pckA – Phosphoenolpyruvate carboxykinase (ATP), Staphylococcus aureus [Q2G1W2]

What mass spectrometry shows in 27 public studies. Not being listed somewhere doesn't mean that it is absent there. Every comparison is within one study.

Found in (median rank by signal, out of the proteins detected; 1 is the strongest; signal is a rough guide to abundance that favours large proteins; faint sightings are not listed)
- cultured cells; rank 160 of 1300 (21 studies, middle half 110 to 420)

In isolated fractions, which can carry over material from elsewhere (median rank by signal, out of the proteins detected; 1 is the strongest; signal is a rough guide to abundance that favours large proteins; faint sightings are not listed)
- cultured cells, cytoplasm; rank 31 of 730 (1 study)
- cultured cells, insoluble fraction; rank 59 of 600 (1 study)
- cultured cells, cell surface; rank 77 of 660 (2 studies, 39 to 120)
- cultured cells, culture medium; rank 120 of 550 (2 studies, 100 to 140)

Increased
- pooled human serum (2 h) vs RPMI 1640 medium (2 h) — Staphylococcus aureus strain BPH2760 cultured cells — 2.1-fold (n=6)
- pooled human serum (2 h) vs RPMI 1640 medium (2 h) — Staphylococcus aureus strain BPH2819 cultured cells — 1.8-fold (n=6)
- crizotinib (0.5x MIC, 2 h) vs untreated — S. aureus Newman cultured in TSB — 1.5-fold (n=3)
- A549 cell infection environment vs TSB medium — ciprofloxacin-resistant Staphylococcus aureus (strain NCTC 8325 background) — 2.1-fold (n=3)
- monensin-resistant mutant 3 vs susceptible parent strain — Staphylococcus aureus USA300 JE2 strains grown in Mueller-Hinton broth — 1.7-fold (n=2)
- monensin-resistant mutant 4 vs susceptible parent strain — Staphylococcus aureus USA300 JE2 strains grown in Mueller-Hinton broth — 1.4-fold (n=2)
- 6 h vs 3 h of growth — cells of Staphylococcus aureus USA300 LAC grown in TSB — 17-fold (n=4)
- 16 h vs 3 h of growth — cells of Staphylococcus aureus USA300 LAC grown in TSB — 24-fold (n=4)
- 16 h vs 3 h of growth — secreted proteins from Staphylococcus aureus USA300 LAC cultures grown in TSB — 8.4-fold (n=4)

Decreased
- A549 cell infection environment vs TSB medium — ciprofloxacin-sensitive Staphylococcus aureus (strain NCTC 8325 background) — 1.8-fold (n=3)
- ciprofloxacin-resistant vs ciprofloxacin-sensitive strain, both in TSB medium — ciprofloxacin-resistant Staphylococcus aureus (strain NCTC 8325 background) vs ciprofloxacin-sensitive Staphylococcus aureus (strain NCTC 8325 background) — 4.6-fold (n=3)
- 500 µM 2,2-dipyridyl (6 h) vs untreated — Staphylococcus aureus USA300 LAC wild-type cells grown in TSB — 7.3-fold (n=3)
- 6 µM L15 (5 h) vs DMSO — Staphylococcus aureus USA300 Lac (JE2) cells — 3.1-fold (n=4)
- growth on bovine serum vs growth on BHI — Staphylococcus aureus JE2 (MRSA) cultures grown on agar — 4.3-fold (n=5)
- growth in milk vs growth on BHI — Staphylococcus aureus JE2 (MRSA) cultures grown on agar — 3.2-fold (n=5)
- TiO2 nanotube surface vs plain 3D-printed titanium surface — Staphylococcus aureus NCTC 8325 bacteria adhered to 3D-printed Ti-6Al-4V ELI surfaces for 8 h — 3.3-fold (n=3)

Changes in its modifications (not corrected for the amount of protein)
- S238 phosphorylation (Q2G1W2): acidic pH 5.5 vs pH 7.4, wild type — Staphylococcus aureus NCTC 8325 cells — 3.2-fold higher (n=4)
- S70 phosphorylation (Q2G1W2): acidic pH 5.5 vs pH 7.4, wild type — Staphylococcus aureus NCTC 8325 cells — 2.8-fold higher (n=4)
- Y195 phosphorylation (Q2G1W2): acidic pH 5.5 vs pH 7.4, wild type — Staphylococcus aureus NCTC 8325 cells — 4.1-fold higher (n=4)